== PA4185, Probable transcriptional regulator in Pseudomonas aeruginosa ==

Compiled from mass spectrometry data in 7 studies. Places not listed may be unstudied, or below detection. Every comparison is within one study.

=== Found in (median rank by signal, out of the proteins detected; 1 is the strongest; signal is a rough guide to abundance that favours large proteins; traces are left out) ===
- cultured cells	no. 2100 of 3500 (6 studies, 1300 to 2400)
- cultured cells (Pseudomonas aeruginosa with Pseudomonas phage phiKZ)	no. 2300 of 3300 (1 study)

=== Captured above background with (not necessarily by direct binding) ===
- heme probe IW39 vs DMSO, cells grown in LB medium, in probe-labelled, biotin-enriched proteins from Pseudomonas aeruginosa PAO1 cells: 2.1-fold (n=4)
- heme probe IW02 vs DMSO, in probe-labelled, biotin-enriched proteins from Pseudomonas aeruginosa PAO1 cells: 2.3-fold (n=4)